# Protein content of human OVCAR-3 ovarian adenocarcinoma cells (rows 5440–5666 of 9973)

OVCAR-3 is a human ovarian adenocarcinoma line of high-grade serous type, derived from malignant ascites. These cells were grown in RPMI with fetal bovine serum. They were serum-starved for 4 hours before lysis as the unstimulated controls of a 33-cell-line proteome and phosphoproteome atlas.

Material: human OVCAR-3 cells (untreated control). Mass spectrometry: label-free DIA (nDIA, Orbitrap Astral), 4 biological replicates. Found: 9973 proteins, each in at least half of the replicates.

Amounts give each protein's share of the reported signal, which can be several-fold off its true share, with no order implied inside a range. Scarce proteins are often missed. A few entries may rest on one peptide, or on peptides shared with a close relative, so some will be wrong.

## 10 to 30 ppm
Protein AAR2 homolog (AAR2); Phosphatidylserine lipase ABHD16A (ABHD16A); Activity-dependent neuroprotector homeobox protein 2 (ADNP2); Protein argonaute-3 (AGO3); Centrosome-associated protein ALMS1 (ALMS1); Activating molecule in BECN1-regulated autophagy protein 1 (AMBRA1); Angiomotin-like protein 2 (AMOTL2); Anaphase-promoting complex subunit 10 (ANAPC10); Angiopoietin-related protein 2 (ANGPTL2); AP-4 complex subunit sigma-1 (AP4S1); Adenomatous polyposis coli protein (APC); DNA dC->dU-editing enzyme APOBEC-3F (APOBEC3F); Rho guanine nucleotide exchange factor 12 (ARHGEF12); ADP-ribosylation factor-like protein 5B (ARL5B); Putative Polycomb group protein ASXL2 (ASXL2); Autophagy-related protein 13 (ATG13); Atrophin-1 (ATN1).
ATP synthase F(0) complex subunit C2, mitochondrial (ATP5MC2); Methylglutaconyl-CoA hydratase, mitochondrial (AUH); Beta-1,4-galactosyltransferase 7 (B4GALT7); Bublin coiled-coil protein (BBLN); B-cell CLL/lymphoma 9 protein (BCL9); Biogenesis of lysosome-related organelles complex 1 subunit 3 (BLOC1S3); BRI3-binding protein (BRI3BP); B box and SPRY domain-containing protein (BSPRY); Butyrophilin subfamily 2 member A2 (BTN2A2); Nuclear nucleic acid-binding protein C1D (C1D); Calcium/calmodulin-dependent protein kinase kinase 2 (CAMKK2); Caspase recruitment domain-containing protein 19 (CARD19); 3-oxoacyl-[acyl-carrier-protein] reductase (CBR4); Coiled-coil and C2 domain-containing protein 1B (CC2D1B); Coiled-coil domain-containing protein 117 (CCDC117); Coiled-coil domain-containing protein 185 (CCDC185); Coiled-coil domain-containing protein 186 (CCDC186).
Cell division control protein 45 homolog (CDC45); Cyclin-dependent kinase 18 (CDK18); Centromere protein X (CENPX); Cilia- and flagella-associated protein 91 (CFAP91); Glutathione-specific gamma-glutamylcyclotransferase 2 (CHAC2); Mitochondrial intermembrane space import and assembly protein 40 (CHCHD4); Serine/threonine-protein kinase Chk2 (CHEK2); Ciliary microtubule-associated protein 2 (CIMAP2); H(+)/Cl(-) exchange transporter 3 (CLCN3); Protein CLEC16A (CLEC16A); CKLF-like MARVEL transmembrane domain-containing protein 6 (CMTM6); Metal transporter CNNM4 (CNNM4); Cordon-bleu protein-like 1 (COBLL1); Catechol O-methyltransferase domain-containing protein 1 (COMTD1); Carboxypeptidase Q (CPQ); Death domain-containing protein CRADD (CRADD); Protein cereblon (CRBN).
Rootletin (CROCC); Chondroitin sulfate proteoglycan 4 (CSPG4); D-2-hydroxyglutarate dehydrogenase, mitochondrial (D2HGDH); Phospholipase DDHD1 (DDHD1); DENN domain-containing protein 2B (DENND2B); Diacylglycerol kinase alpha (DGKA); Diacylglycerol kinase delta (DGKD); Disks large homolog 5 (DLG5); DnaJ homolog subfamily C member 1 (DNAJC1); Dynamin-1 (DNM1); Dynamin-binding protein (DNMBP); 2-(3-amino-3-carboxypropyl)histidine synthase subunit 2 (DPH2); Diphthine--ammonia ligase (DPH6); Transcription factor E2F4 (E2F4); EH domain-binding protein 1 (EHBP1); eIF-2-alpha kinase GCN2 (EIF2AK4); Elongator complex protein 4 (ELP4).
Bis(5'-adenosyl)-triphosphatase ENPP4 (ENPP4); Histone acetyltransferase p300 (EP300); EPM2A-interacting protein 1 (EPM2AIP1); Histone-lysine N-methyltransferase EZH2 (EZH2); Constitutive coactivator of peroxisome proliferator-activated receptor gamma (FAM120B); Protein FAM83D (FAM83D); F-box only protein 3 (FBXO3); FHF complex subunit HOOK-interacting protein 2B (FHIP2B); Fibronectin type III domain-containing protein 3B (FNDC3B); Forkhead box protein J3 (FOXJ3); Forkhead box protein K2 (FOXK2); Forkhead box protein P1 (FOXP1); Glycosyltransferase 8 domain-containing protein 1 (GLT8D1); Geminin (GMNN); Dihydroxyacetone phosphate acyltransferase (GNPAT); General transcription factor IIH subunit 3 (GTF2H3); Very-long-chain (3R)-3-hydroxyacyl-CoA dehydratase 4 (HACD4).
Hexokinase HKDC1 (HKDC1); SWI/SNF-related matrix-associated actin-dependent regulator of chromatin subfamily E member 1-related (HMG20B); Heat shock protein beta-6 (HSPB6); Insulin-like growth factor-binding protein 3 (IGFBP3); Inositol polyphosphate-5-phosphatase A (INPP5A); Integrator complex subunit 12 (INTS12); Integrator complex subunit 8 (INTS8); Interferon regulatory factor 6 (IRF6); Integral membrane protein 2C (ITM2C); Tyrosine-protein kinase JAK1 (JAK1); Histone acetyltransferase KAT8 (KAT8); Keratinocyte-associated transmembrane protein 2 (KCT2); Lysine-specific demethylase 5A (KDM5A); Uncharacterized protein KIAA1143 (KIAA1143); Kinesin light chain 3 (KLC3); Krueppel-like factor 5 (KLF5); Outer kinetochore KNL1 complex subunit KNL1 (KNL1).
Keratin, type I cytoskeletal 15 (KRT15); Galectin-8 (LGALS8); Leucine zipper putative tumor suppressor 2 (LZTS2); Macoilin (MACO1); Mitogen-activated protein kinase kinase kinase 7 (MAP3K7); Mitogen-activated protein kinase kinase kinase kinase 2 (MAP4K2); Mitogen-activated protein kinase 8 (MAPK8); Mediator of RNA polymerase II transcription subunit 18 (MED18); Mediator of RNA polymerase II transcription subunit 28 (MED28); Alpha-1,6-mannosylglycoprotein 6-beta-N-acetylglucosaminyltransferase A (MGAT5); Calcium uptake protein 2, mitochondrial (MICU2); Ubiquitin carboxyl-terminal hydrolase MINDY-3 (MINDY3); Protein Mis18-alpha (MIS18A); Mitochondrial inner membrane protein Mpv17 (MPV17); MRG/MORF4L-binding protein (MRGBP); rRNA methyltransferase 3, mitochondrial (MRM3); RNA-binding protein Musashi homolog 1 (MSI1).
ATP synthase F(0) complex subunit 8 (MT-ATP8); Mitotic-spindle organizing protein 1 (MZT1); N-alpha-acetyltransferase 38, NatC auxiliary subunit (NAA38); ATP-dependent (S)-NAD(P)H-hydrate dehydratase (NAXD); Condensin-2 complex subunit D3 (NCAPD3); NADPH-dependent diflavin oxidoreductase 1 (NDOR1); Complex I intermediate-associated protein 30, mitochondrial (NDUFAF1); Nuclear envelope integral membrane protein 1 (NEMP1); NLR family member X1 (NLRX1); Nucleoside diphosphate kinase, mitochondrial (NME4); Nucleolar protein 8 (NOL8); Oxidized purine nucleoside triphosphate hydrolase (NUDT1); Oxysterol-binding protein 2 (OSBP2); Pantothenate kinase 1 (PANK1); Propionyl-CoA carboxylase alpha chain, mitochondrial (PCCA); Peptide deformylase, mitochondrial (PDF); [Pyruvate dehydrogenase (acetyl-transferring)] kinase isozyme 1, mitochondrial (PDK1).
6-phosphofructo-2-kinase/fructose-2,6-bisphosphatase 4 (PFKFB4); Phosphorylase b kinase gamma catalytic chain, liver/testis isoform (PHKG2); Phosphatidylinositol 4-kinase beta (PI4KB); Piezo-type mechanosensitive ion channel component 1 (PIEZO1); Urokinase-type plasminogen activator (PLAU); 1-phosphatidylinositol 4,5-bisphosphate phosphodiesterase gamma-2 (PLCG2); Mismatch repair endonuclease PMS2 (PMS2); Pancreatic progenitor cell differentiation and proliferation factor (PPDPF); Protein phosphatase 1 regulatory subunit 14C (PPP1R14C); Protein phosphatase 1 regulatory subunit 3D (PPP1R3D); Serine/threonine-protein phosphatase 2A regulatory subunit B'' subunit alpha (PPP2R3A); Inactive tyrosine-protein kinase PRAG1 (PRAG1); Prolyl endopeptidase-like (PREPL); Serine/threonine-protein kinase D3 (PRKD3); Protein arginine N-methyltransferase 7 (PRMT7); Major prion protein (PRNP); Parathyroid hormone-related protein (PTHLH).
Pygopus homolog 2 (PYGO2); Ras-related protein Rab-7L1 (RAB29); DNA repair and recombination protein RAD54B (RAD54B); Rap guanine nucleotide exchange factor 6 (RAPGEF6); Ras GTPase-activating protein 2 (RASA2); RasGAP-activating-like protein 1 (RASAL1); Ras GTPase-activating protein nGAP (RASAL2); Roquin-1 (RC3H1); RCC1-like G exchanging factor-like protein (RCC1L); ATP-dependent DNA helicase Q5 (RECQL5); DNA-binding protein REPIN1 (REPIN1); Transcription factor RFX3 (RFX3); Rho-related GTP-binding protein RhoB (RHOB); RING finger protein 214 (RNF214); Suppressor APC domain-containing protein 2 (SAPCD2); Protein salvador homolog 1 (SAV1); Sterol regulatory element-binding protein cleavage-activating protein (SCAP).
Histone-lysine N-methyltransferase SETD1A (SETD1A); E3 ubiquitin-protein ligase SH3RF1 (SH3RF1); SH3KBP1-binding protein 1 (SHKBP1); E3 ubiquitin-protein ligase SHPRH (SHPRH); NAD-dependent protein deacetylase sirtuin-3, mitochondrial (SIRT3); Mitoferrin-1 (SLC25A37); Solute carrier family 25 member 44 (SLC25A44); Proton-coupled zinc antiporter SLC30A9, mitochondrial (SLC30A9); Sodium/myo-inositol cotransporter (SLC5A3); Solute carrier family 67 member A1 (SLC67A1); Spatacsin (SPG11); Mitochondrial inner membrane m-AAA protease component paraplegin (SPG7); Squalene monooxygenase (SQLE); Serine/threonine-protein kinase 17B (STK17B); Stonin-1 (STON1); Syntaxin-3 (STX3); Syntaxin-binding protein 4 (STXBP4).
Syntaxin-binding protein 5 (STXBP5); Syntaxin-binding protein 6 (STXBP6); tRNA (guanosine(18)-2'-O)-methyltransferase TARBP1 (TARBP1); Transcription factor 12 (TCF12); Ribosome quality control complex subunit TCF25 (TCF25); Terminal nucleotidyltransferase 4B (TENT4B); Testis-expressed protein 2 (TEX2); Tight junction-associated protein 1 (TJAP1); Serine/threonine-protein kinase tousled-like 2 (TLK2); Transmembrane protein 256 (TMEM256); Transmembrane protein 69 (TMEM69); Trimethyllysine dioxygenase, mitochondrial (TMLHE); Trinucleotide repeat-containing gene 18 protein (TNRC18); Two pore channel protein 1 (TPCN1); Thiamine pyrophosphokinase 1 (TPK1); Trafficking protein particle complex subunit 11 (TRAPPC11); Trafficking protein particle complex subunit 9 (TRAPPC9).
E3 ubiquitin-protein ligase TRIM65 (TRIM65); Zinc finger transcription factor Trps1 (TRPS1); Pseudouridylate synthase TRUB2, mitochondrial (TRUB2); U5 small nuclear ribonucleoprotein TSSC4 (TSSC4); Tetratricopeptide repeat protein 13 (TTC13); Alpha-tocopherol transfer protein-like (TTPAL); Speckle targeted PIP5K1A-regulated poly(A) polymerase (TUT1); Thioredoxin, mitochondrial (TXN2); Uridine phosphorylase 1 (UPP1); UDP-glucuronic acid decarboxylase 1 (UXS1); Versican core protein (VCAN); Vacuolar ATPase assembly protein VMA22 (VMA22); Syndetin (VPS50); WASH complex subunit 3 (WASHC3); WD repeat-containing protein 76 (WDR76); Protein yippee-like 5 (YPEL5); Tyrosine-protein kinase ZAP-70 (ZAP70).
Zinc finger and BTB domain-containing protein 10 (ZBTB10); Palmitoyltransferase ZDHHC20 (ZDHHC20); Protein zer-1 homolog (ZER1); Zinc finger C3H1 domain-containing protein (ZFC3H1); Outer kinetochore KNL1 complex subunit ZWINT (ZWINT); Protein zyg-11 homolog B (ZYG11B).